== Bos taurus PDXK Pyridoxal kinase [Q0II59] ==

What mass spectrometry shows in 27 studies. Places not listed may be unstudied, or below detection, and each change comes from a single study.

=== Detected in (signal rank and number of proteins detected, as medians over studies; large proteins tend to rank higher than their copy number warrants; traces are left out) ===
- milk somatic cells	#48 of 1500 (1 study)
- vitreous humor	#140 of 1200 (1 study)
- cerebral cortex	#190 of 1200 (1 study)
- soft palate epithelial cells (Bos taurus with Foot-and-mouth disease virus)	#330 of 2400 (1 study)
- peripheral blood lymphocytes	#330 of 1900 (1 study)
- arcuate nucleus	#550 of 4300 (1 study)
- kidney	#800 of 5200 (1 study)
- anterior pituitary	#710 of 3800 (1 study)
- blastocyst	#580 of 2300 (1 study)
- rumen wall	#290 of 560 (1 study)
- kefir (microbial community with Bos taurus)	#250 of 390 (1 study)
- myoblasts	#1200 of 4800 (1 study)
- rumen epithelium	#940 of 3000 (1 study)
- MDBK cells (Bos taurus with Caprine alphaherpesvirus 1)	#1100 of 3100 (1 study)
- MDBK cells	#1100 of 3100 (1 study)
- testis	#1600 of 4400 (1 study)
- corpus luteum	#1000 of 1700 (1 study)
- endometrial epithelial cells	#1100 of 1700 (1 study)
- granulosa cells	#1800 of 4100 (1 study)
- submandibular gland	#1600 of 3100 (1 study)
- cumulus cells	#1400 of 2100 (1 study)

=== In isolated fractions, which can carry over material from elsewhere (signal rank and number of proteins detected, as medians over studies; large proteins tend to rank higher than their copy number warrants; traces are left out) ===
- milk, extracellular vesicles	#84 of 500 (2 studies, 67 to 100)
- uterine fluid, extracellular vesicles	#200 of 1600 (2 studies, 150 to 240)
- vitreous humor, extracellular vesicles	#180 of 970 (1 study)
- oviduct, decellularized extracellular matrix	#620 of 2500 (1 study)

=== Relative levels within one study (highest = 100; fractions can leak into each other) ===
- oviduct decellularized extracellular matrix 100, ovarian cortex decellularized extracellular matrix 97, ovarian medulla decellularized extracellular matrix 54, endometrium decellularized extracellular matrix 44

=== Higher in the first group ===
- corpus luteum of German Fleckvieh dairy cows | estrous cycle day >18 vs day 13-17 (regression) | 2.1x (n=8)
- corpus luteum of German Fleckvieh dairy cows | pregnancy month >7 vs month 1-2 | 1.8x (n=8)
- pools of 4 in vivo-developed embryos from Holstein donor cows | blastocyst vs 8-12 cell stage | 9x (n=4)
- small extracellular vesicles isolated by ultracentrifugation from foetal bovine serum | heat inactivation after EV depletion vs no heat inactivation | 1.9x (n=3)
- small extracellular vesicles isolated by ultracentrifugation from foetal bovine serum | heat inactivation after EV depletion vs heat inactivation before EV depletion | 1.7x (n=3)

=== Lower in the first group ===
- peripheral blood lymphocytes of cows whose calves had bovine neonatal pancytopenia (immune deviant phenotype) | pokeweed mitogen (48 h) vs unstimulated, in BNP immune deviant cows | 5.3x (n=2)

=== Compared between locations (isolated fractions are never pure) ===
- Bos taurus decellularized extracellular matrix | endometrium vs oviduct | 2x lower (n=10)
- Bos taurus decellularized extracellular matrix | ovarian cortex vs ovarian medulla | 1.8x higher (n=10)